## BMP10, Bone morphogenetic protein 10, Homo sapiens [O95393]

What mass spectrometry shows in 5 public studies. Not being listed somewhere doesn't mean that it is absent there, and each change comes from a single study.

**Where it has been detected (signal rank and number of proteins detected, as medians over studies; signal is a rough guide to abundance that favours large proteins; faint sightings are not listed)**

* right atrium [#590 of 5200 (2 studies, 550 to 640)]
* right atrial appendage [#550 of 3900 (1 study)]

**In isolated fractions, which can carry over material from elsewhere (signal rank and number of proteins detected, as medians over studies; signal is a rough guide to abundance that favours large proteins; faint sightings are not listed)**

* iPSC-derived cardiomyocytes, culture medium [#85 of 1500 (1 study)]

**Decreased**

* proliferative early-passage human IMR90 lung fibroblasts | Inflachromene (5 days) vs untreated | quantified only in untreated (n=3)
* proliferative early-passage human IMR90 lung fibroblasts | DMAG-17 (3 days) vs untreated | 1.9x (n=3)